# UDP-N-acetylglucosamine--peptide N-acetylglucosaminyltransferase 110 kDa subunit (OGT), Homo sapiens (entries 1 to 273 of 821)

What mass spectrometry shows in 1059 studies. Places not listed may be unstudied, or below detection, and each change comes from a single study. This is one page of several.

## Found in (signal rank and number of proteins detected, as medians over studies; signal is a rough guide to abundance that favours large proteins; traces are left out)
- K029A cells — rank 190 of 6600 (1 study)
- gastric tumor stroma — rank 120 of 1500 (1 study)
- LM2 cells — rank 360 of 7400 (1 study)
- D283 Med cells — rank 460 of 9600 (1 study)
- HFFF2 cells (Homo sapiens with Human betaherpesvirus 5) — rank 400 of 6800 (1 study)
- MEL202 R625G-DEG cells — rank 540 of 7900 (1 study)
- prefrontal cortex — rank 660 of 8500 (1 study)
- premotor cortex — rank 440 of 3700 (1 study)
- MDA-MB-231-LM2 cells — rank 540 of 5600 (1 study)
- KBM-7 cells — rank 650 of 7500 (1 study)
- SNU-C5 cells (Homo sapiens with Escherichia coli) — rank 720 of 9100 (1 study)
- 1321N1 cells — rank 790 of 11000 (1 study)
- HCCLM3 cells — rank 620 of 5800 (1 study)
- bone marrow reticulocytes — rank 340 of 1700 (1 study)
- Flp-In T-REx 293 cells — rank 740 of 8300 (1 study)
- NALM-6 cells — rank 740 of 8100 (1 study)
- SNU-C5 cells — rank 740 of 8000 (1 study)
- renal proximal tubular epithelial cells (Homo sapiens with BK polyomavirus) — rank 720 of 7500 (1 study)
- renal proximal tubular epithelial cells — rank 720 of 7500 (1 study)
- TEX cells — rank 700 of 6800 (1 study)
- cultured breast cell line — rank 740 of 6900 (1 study)
- SNU-423 cells — rank 720 of 6600 (1 study)
- HFFF-TERT fibroblasts (Homo sapiens with Human betaherpesvirus 5) — rank 760 of 7000 (2 studies, 750 to 760)
- cerebral cortex — rank 670 of 5500 (5 studies, 570 to 4600)
- Hep3B2.1-7 cells — rank 760 of 6600 (1 study)
- SU-DIPGXIII cells — rank 480 of 2600 (1 study)
- fibroblasts (Homo sapiens with human cytomegalovirus) — rank 770 of 6600 (1 study)
- stem cell-derived cerebral organoids — rank 710 of 5600 (1 study)
- HaCaT cells (Homo sapiens with Human alphaherpesvirus 1) — rank 740 of 5800 (1 study)
- U1 cells (Homo sapiens with Human immunodeficiency virus 1) — rank 800 of 6400 (1 study)
- CA1 region of hippocampus — rank 740 of 5300 (1 study)
- RC-K8 cells — rank 900 of 7800 (1 study)
- iPSC-derived neuronal cells — rank 910 of 7600 (1 study)
- embryoid bodies — rank 910 of 7200 (1 study)
- NB1 cells — rank 980 of 8300 (2 studies, 540 to 1400)
- 1BR3-hTERT cells — rank 940 of 7400 (1 study)
- JJN-3 cells — rank 1000 of 8400 (1 study)
- UM-UC-3 cells — rank 700 of 4100 (2 studies, 620 to 790)
- reticulocytes — rank 370 of 1200 (1 study)
- osteosarcoma cells — rank 930 of 7100 (1 study)
- dentate gyrus — rank 780 of 4900 (1 study)
- gastric tumor tissue immune cells — rank 450 of 1600 (1 study)
- VM-Cub-1 cells — rank 550 of 2400 (1 study)
- cancer cell lines — rank 940 of 6900 (2 studies, 700 to 1200)
- PL-21 cells — rank 860 of 5700 (1 study)
- vertebra bone marrow — rank 850 of 5400 (1 study)
- MCF7 and T47D cells — rank 1000 of 7400 (1 study)
- differentiated neural progenitor cells — rank 900 of 5900 (1 study)
- Huh7 cells (Homo sapiens with MERS coronavirus) — rank 960 of 6900 (1 study)
- iPSC-derived neural cells — rank 1100 of 8300 (1 study)
- Huh7 cells (Homo sapiens with SARS coronavirus) — rank 940 of 6500 (1 study)
- T-ALL cells — rank 1000 of 7500 (1 study)
- COR-L24 cells — rank 1100 of 8500 (1 study)
- fibroblasts (Homo sapiens with Murine respirovirus) — rank 1000 of 7300 (1 study)
- TIG-3 cells — rank 1000 of 6700 (1 study)
- OECM-1 cells — rank 1000 of 6700 (1 study)
- hESC-derived organoids — rank 1000 of 7200 (1 study)
- cervical squamous cell carcinoma cells — rank 990 of 6300 (1 study)
- KYSE-270 cells — rank 1100 of 8300 (1 study)
- H4 cells — rank 900 of 5100 (1 study)
- MDA-MB-468 cells — rank 1000 of 6200 (4 studies, 650 to 1200)
- TT cells — rank 1100 of 8100 (1 study)
- hippocampus — rank 830 of 4100 (4 studies, 610 to 920)
- entorhinal cortex — rank 900 of 4800 (1 study)
- giant cell tumor of bone cells — rank 1100 of 7000 (1 study)
- femoral artery — rank 780 of 3600 (1 study)
- ovarian clear cell carcinoma cells — rank 1000 of 6100 (1 study)
- HFFF-TERT fibroblasts — rank 1100 of 6900 (2 studies, 910 to 1300)
- T-REx-293 cells — rank 1100 of 7100 (2 studies, 890 to 1300)
- SET-2 cells — rank 1000 of 5900 (1 study)
- temporal cortex — rank 920 of 4800 (2 studies, 850 to 990)
- RS4;11 cells — rank 1000 of 5800 (1 study)
- MO3.13 cells — rank 660 of 2400 (2 studies, 130 to 1200)
- ML-2 cells — rank 1000 of 5800 (1 study)
- KG-1a cells — rank 1000 of 6000 (1 study)
- fibroblasts (Homo sapiens with Human betaherpesvirus 5) — rank 1100 of 6900 (1 study)
- EOL-1 cells — rank 1000 of 5900 (1 study)
- hTERT RPE-1 cells — rank 1100 of 7100 (3 studies, 1100 to 1800)
- lymphoma cell lines — rank 1300 of 9100 (1 study)
- NCI-H929 cells — rank 1300 of 8500 (1 study)
- SCaBER cells — rank 1000 of 5400 (1 study)
- OCI-AML5 cells — rank 1000 of 5900 (1 study)
- A549 cells (Homo sapiens with Simian adenovirus Y25 with Severe acute respiratory syndrome coronavirus 2) — rank 1100 of 6400 (1 study)
- cultured cancer cells — rank 1300 of 8300 (1 study)
- SKOV3-IP1 cells — rank 1100 of 6300 (1 study)
- hippocampal graft (Homo sapiens with Mus musculus) — rank 1200 of 7600 (1 study)
- GSC456 glioblastoma stem cells — rank 1200 of 7000 (1 study)
- Panc 10.05 cells — rank 1000 of 5500 (1 study)
- MNT-1 cells — rank 1100 of 5800 (2 studies, 770 to 1400)
- A549-ACE2 cells — rank 1100 of 5700 (3 studies, 880 to 1600)
- HAP1 cells — rank 1200 of 7000 (12 studies, middle half 950 to 1500)
- embryonic stem cells — rank 1200 of 7100 (6 studies, 750 to 2200)
- HFFF-TERT fibroblasts (Homo sapiens with Vaccinia virus) — rank 1200 of 6900 (2 studies, 1000 to 1400)
- 293T cells (Homo sapiens with Severe acute respiratory syndrome coronavirus 2) — rank 1300 of 7600 (1 study)
- mammary epithelial and breast cancer cell lines — rank 960 of 4300 (1 study)
- UPMD2 cells — rank 830 of 3200 (1 study)
- SK-MEL-28 cells — rank 1500 of 11000 (1 study)
- urothelial cells (Homo sapiens with BK polyomavirus) — rank 1300 of 7500 (1 study)
- MFM223 and MDA-MB-231 cells — rank 1200 of 6900 (1 study)
- OCI-Ly1 cells — rank 1300 of 7900 (1 study)
- T24 cells — rank 1100 of 5700 (3 studies, 870 to 2100)
- naive T cells — rank 1100 of 5400 (1 study)
- iPSC-derived neurons — rank 1200 of 6800 (6 studies, 700 to 2400)
- KG-1 cells — rank 1200 of 6000 (1 study)
- perirhinal cortex — rank 1100 of 4900 (1 study)
- NLF cells — rank 900 of 3600 (1 study)
- urothelial cells — rank 1300 of 7500 (1 study)
- SCC13 cells — rank 1000 of 4400 (1 study)
- Ewing sarcoma xenograft tumors (Homo sapiens with Mus musculus) — rank 1100 of 5600 (1 study)
- A549-hACE2 cells (Homo sapiens with Severe acute respiratory syndrome coronavirus 2) — rank 1200 of 6700 (1 study)
- ALL-SIL cells — rank 880 of 3300 (1 study)
- SK-N-BE(2) cells (Homo sapiens with Human alphaherpesvirus 3) — rank 1100 of 5600 (1 study)
- memory T cells — rank 1100 of 5500 (1 study)
- A549-hACE2 cells — rank 1300 of 6700 (1 study)
- HFFF-TERT fibroblasts (Homo sapiens with human cytomegalovirus) — rank 1200 of 5800 (1 study)
- A549-ACE2 cells (Homo sapiens with Severe acute respiratory syndrome coronavirus 2) — rank 1200 of 5700 (3 studies, 920 to 1700)
- T2 cells — rank 1100 of 4700 (1 study)
- pelvis bone marrow — rank 1200 of 5500 (1 study)
- LS1034 cells — rank 1400 of 7900 (1 study)
- thymus — rank 860 of 3100 (1 study)
- medulloblastoma — rank 1400 of 7700 (2 studies, 1300 to 1400)
- MIA PaCa-2 cells — rank 1200 of 6100 (8 studies, middle half 1100 to 1600)
- NBL-S cells — rank 990 of 3900 (1 study)
- UT-7 cells — rank 1200 of 5900 (1 study)
- mature monocyte-derived dendritic cells (Homo sapiens with human herpesvirus 2) — rank 990 of 3800 (1 study)
- medulloblastoma tumor — rank 1500 of 8300 (1 study)
- PLB-985 cells — rank 1200 of 5900 (1 study)
- NCI-H660 cells — rank 1600 of 9500 (1 study)
- MAST109 cells — rank 1500 of 8700 (1 study)
- SD-1 cells — rank 1200 of 5700 (1 study)
- Mast97 cells — rank 1500 of 8700 (1 study)
- IMR-32 cells — rank 920 of 3200 (1 study)
- Mono-Mac-6 cells — rank 1300 of 6000 (1 study)
- RD cells — rank 1400 of 7700 (2 studies, 1300 to 1600)
- Flp-In 293 cells — rank 1500 of 7700 (1 study)
- MM6 cells — rank 1300 of 5900 (1 study)
- peripheral blood mononuclear cells — rank 1300 of 6100 (4 studies, 740 to 2800)
- kidney tubular epithelial cells — rank 1600 of 9200 (1 study)
- neural stem cells — rank 1500 of 8400 (2 studies, 1200 to 1900)
- HaCaT cells — rank 1300 of 5800 (5 studies, 740 to 2600)
- induced pluripotent stem cells — rank 1400 of 7300 (18 studies, middle half 1100 to 1800)
- pluripotent stem cell-derived neurons — rank 1100 of 4100 (1 study)
- cortical plate — rank 860 of 2600 (1 study)
- RKO cells — rank 1300 of 5600 (8 studies, middle half 1100 to 1600)
- KARPAS-45 cells — rank 980 of 3400 (1 study)
- OPM-2 cells — rank 1500 of 8100 (1 study)
- low-grade serous ovarian cancer cells — rank 990 of 3400 (1 study)
- HPB-ALL cells — rank 980 of 3200 (1 study)
- OCI-AML3 cells — rank 1100 of 4300 (3 studies, 1000 to 2300)
- iPSC-derived astrocytes (Homo sapiens with JC polyomavirus) — rank 1500 of 7600 (1 study)
- THP-1 cells (Homo sapiens with Semliki Forest virus) — rank 1200 of 4900 (1 study)
- cortical organoids — rank 1200 of 4900 (4 studies, 850 to 1800)
- LM3 cells — rank 1300 of 5300 (1 study)
- KM12L4a cells — rank 1300 of 5600 (1 study)
- pancreatic stellate cells — rank 1100 of 4200 (1 study)
- ME-1 cells — rank 1300 of 5800 (1 study)
- induced neurons — rank 1300 of 5900 (5 studies, 1100 to 2100)
- Kasumi-1 cells — rank 1200 of 4500 (3 studies, 960 to 1200)
- KCNR cells — rank 1600 of 8700 (1 study)
- trophectoderm-like cells — rank 1600 of 8600 (1 study)
- osteoblasts — rank 1500 of 7100 (1 study)
- iPSC-derived cardiomyocyte differentiation culture — rank 1200 of 4400 (1 study)
- CCRF-CEM cells — rank 1100 of 3600 (1 study)
- Caco-2 cells — rank 1300 of 5200 (5 studies, 620 to 3000)
- Huh1 cells — rank 1400 of 5900 (2 studies, 670 to 2100)
- gastric cancer cell lines — rank 1500 of 7500 (1 study)
- MOLT-16 cells — rank 1000 of 3400 (1 study)
- DU145 cells — rank 1400 of 6200 (2 studies, 1300 to 1500)
- PEER cells — rank 1000 of 3400 (1 study)
- CD34+ hematopoietic stem/progenitor cells — rank 1500 of 7000 (1 study)
- HEK293 Flp-In cells — rank 1600 of 8400 (1 study)
- H9 embryonic stem cells — rank 1200 of 4600 (1 study)
- NB4 cells — rank 1300 of 4900 (2 studies, 1200 to 1300)
- HFFF2 cells — rank 1500 of 6700 (1 study)
- A673 cells — rank 1400 of 5900 (2 studies, 1200 to 1600)
- A549 cells — rank 1400 of 6300 (26 studies, middle half 1100 to 2000)
- frontal cortex — rank 1100 of 3500 (2 studies, 440 to 1700)
- HUVEC-CS cells — rank 1400 of 5900 (1 study)
- NT2-D1 cells — rank 1300 of 4800 (1 study)
- bladder cancer cell lines — rank 1300 of 4900 (1 study)
- NCI-H1568 cells — rank 1500 of 7200 (1 study)
- Patu-T cells — rank 960 of 2800 (1 study)
- AsPC-1 cells — rank 1300 of 5300 (2 studies)
- CD4+ T cells — rank 1600 of 7700 (3 studies, 1200 to 1600)
- A549 cells (Homo sapiens with Human adenovirus C serotype 5) — rank 1400 of 5600 (1 study)
- SIG-M5 cells — rank 1400 of 5800 (1 study)
- LS180 cells — rank 1900 of 11000 (1 study)
- THP-1 macrophages (Homo sapiens with Vaccinia virus) — rank 1600 of 7200 (1 study)
- U-87 MG cells — rank 1600 of 7400 (3 studies, 1600 to 1700)
- HL-60 cells — rank 1400 of 5500 (4 studies, 550 to 2200)
- P12-ICHIKAWA cells — rank 1100 of 3300 (1 study)
- Huh7 cells — rank 1600 of 7300 (10 studies, middle half 1100 to 2300)
- CD4+CCR6+ T cells — rank 1300 of 5000 (1 study)
- BE(2)-C cells — rank 1400 of 5400 (2 studies, 1000 to 1800)
- hematopoietic stem cells — rank 1100 of 3500 (1 study)
- SKM-1 cells — rank 1500 of 6000 (1 study)
- OCI-AML2 cells — rank 1400 of 5200 (2 studies, 1100 to 1700)
- HSB-2 cells — rank 1100 of 3300 (1 study)
- LP-1 cells — rank 1700 of 8100 (1 study)
- Panc-1 cells — rank 1500 of 6200 (6 studies, 1200 to 2000)
- LOUCY cells — rank 1200 of 3600 (1 study)
- lentoid bodies — rank 1800 of 8700 (1 study)
- B-ALL cells — rank 820 of 1800 (1 study)
- monocyte-derived mature dendritic cells (Homo sapiens with Human alphaherpesvirus 2) — rank 1200 of 3900 (1 study)
- MOLT-4 cells — rank 1400 of 5600 (2 studies, 1100 to 1800)
- peripheral blood leukemia cells — rank 1500 of 5600 (3 studies, 1400 to 1600)
- MD55A3 cells — rank 1700 of 7700 (1 study)
- U937 cells — rank 1400 of 5400 (6 studies, 770 to 2300)
- SEM cells — rank 1800 of 8100 (1 study)
- 92-1 cells — rank 1100 of 2900 (1 study)
- A549 cells (Homo sapiens with Influenza B virus) — rank 1400 of 5300 (1 study)
- kidney tubulointerstitium — rank 1600 of 6800 (1 study)
- BJ-5ta cells — rank 1600 of 6400 (1 study)
- N/TERT-1 keratinocytes — rank 1600 of 6900 (1 study)
- bone marrow stromal stem cells — rank 1200 of 3700 (1 study)
- PC-3 and PC-3M cells — rank 1000 of 2600 (1 study)
- placental villi — rank 1100 of 3200 (1 study)
- H1299 cells — rank 1700 of 7300 (3 studies, 900 to 3700)
- HMy2.C1R cells — rank 1700 of 7700 (1 study)
- ERα-CALUX cells — rank 1400 of 4700 (1 study)
- neurons — rank 1500 of 5800 (1 study)
- substantia nigra — rank 1400 of 5000 (2 studies, 1000 to 1800)
- naive pluripotent stem cells — rank 1300 of 4300 (1 study)
- SK-N-BE(2) cells — rank 1600 of 6600 (2 studies, 1200 to 2000)
- telencephalic organoids — rank 1500 of 5900 (1 study)
- HEL92.1.7 cells — rank 1500 of 5800 (1 study)
- fibroblasts — rank 1600 of 6800 (5 studies, 1000 to 2400)
- A-498 cells — rank 1700 of 7400 (1 study)
- double-positive cells — rank 1500 of 5800 (1 study)
- HEK293T cells — rank 1500 of 5300 (46 studies, middle half 1000 to 2000)
- peripheral blood AML blasts — rank 1500 of 5500 (1 study)
- activated CD4+ T cells — rank 1200 of 3400 (1 study)
- SUM159PT cells — rank 1500 of 5600 (5 studies, 730 to 2000)
- luminal progenitor cells — rank 1600 of 5800 (1 study)
- A375 cells — rank 1600 of 6000 (13 studies, middle half 1300 to 2200)
- BT-474 cells — rank 1600 of 5800 (4 studies, 830 to 1900)
- SH-SY5Y cells — rank 1800 of 7500 (13 studies, middle half 1600 to 1800)
- HPAC cells — rank 1600 of 6100 (1 study)
- HEK293 cells — rank 1600 of 6000 (47 studies, middle half 1200 to 2000)
- MUTZ-3 cells — rank 1300 of 4200 (1 study)
- brain endothelial cells — rank 1900 of 8500 (1 study)
- iPSC-derived cardiac cells — rank 1700 of 6800 (1 study)
- LNCaP cells — rank 1600 of 6100 (6 studies, 970 to 2900)
- A549-ACE2 cells (Homo sapiens with Severe acute respiratory syndrome-related coronavirus) — rank 1600 of 5700 (1 study)
- patient-derived tumoroids — rank 1700 of 6600 (1 study)
- MM.1S cells — rank 1600 of 5600 (8 studies, middle half 1200 to 1800)
- aortic endothelial cells — rank 2000 of 8600 (1 study)
- H441 cells — rank 1900 of 7700 (2 studies, 1800 to 1900)
- SW480 cells — rank 1700 of 6700 (8 studies, middle half 1400 to 2100)
- AC16 cells — rank 1700 of 6500 (2 studies, 1700 to 1800)
- HCT116 cells — rank 1600 of 5400 (32 studies, middle half 1200 to 1900)
- chronic lymphocytic leukemia cells — rank 1300 of 3800 (3 studies, 1000 to 1800)
- BT-20 cells — rank 1900 of 8100 (1 study)
- JHOC-5 cells — rank 1800 of 6900 (2 studies, 1700 to 1900)
- Calu-3 cells (Homo sapiens with Severe acute respiratory syndrome coronavirus 2) — rank 1800 of 7400 (4 studies, 1600 to 2300)
- heart left ventricle — rank 1800 of 6800 (2 studies)
- Calu-3 cells — rank 1900 of 7400 (2 studies, 1500 to 2200)
- soleus muscle — rank 1600 of 5800 (1 study)
- N/TERT keratinocytes — rank 1500 of 4700 (1 study)
- IGROV1 cells — rank 1600 of 5200 (1 study)
- neural progenitor cells — rank 1600 of 5700 (5 studies, 840 to 1900)
- cardiac organoids — rank 1600 of 5200 (2 studies, 550 to 2600)
- HK-2 cells (Homo sapiens with Severe acute respiratory syndrome coronavirus 2) — rank 1400 of 4300 (1 study)
- HLE-B3 cells — rank 1500 of 4600 (1 study)
- KMS-34 cells — rank 1500 of 4700 (1 study)
- cerebral organoids — rank 1700 of 6100 (7 studies, 730 to 2700)
- pancreatic cancer cells — rank 1800 of 7000 (2 studies, 1300 to 2400)
- lung endothelial cells — rank 2000 of 8500 (1 study)
- CD8+ CAR-T cells — rank 1800 of 6400 (1 study)
- SW620 cells — rank 1800 of 6500 (5 studies, 1100 to 2800)
- SK-OV-3 cells — rank 1500 of 4400 (4 studies, 1400 to 1600)
- peripheral blood leukocytes — rank 1400 of 4100 (1 study)
- WM239A cells — rank 1900 of 7200 (1 study)